# Rhizobium favelukesii LPU83_2334 (Abhydrolase domain-containing protein 12)

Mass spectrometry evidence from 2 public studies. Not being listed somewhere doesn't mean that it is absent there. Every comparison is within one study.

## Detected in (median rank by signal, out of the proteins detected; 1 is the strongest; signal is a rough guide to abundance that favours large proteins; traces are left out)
• cultured cells; #440 of 3300 (1 study)

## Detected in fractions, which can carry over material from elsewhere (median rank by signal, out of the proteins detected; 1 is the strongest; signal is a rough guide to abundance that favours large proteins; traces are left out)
• cultured cells, cytosol; #350 of 1800 (1 study)
• cultured cells, membranes; #590 of 2800 (1 study)